Title: atp5pb.S (ATP synthase subunit b) in Xenopus laevis

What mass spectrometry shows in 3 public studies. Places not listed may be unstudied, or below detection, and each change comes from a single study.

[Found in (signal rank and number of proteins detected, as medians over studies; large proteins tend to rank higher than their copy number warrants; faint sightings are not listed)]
* animal cap blastomeres  #500 of 740 (1 study)
* oocytes  #3300 of 5100 (1 study)

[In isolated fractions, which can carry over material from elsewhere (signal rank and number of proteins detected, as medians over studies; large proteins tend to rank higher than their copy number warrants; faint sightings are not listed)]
* D11 blastomere, aspirated subcellular portion  #310 of 1200 (1 study)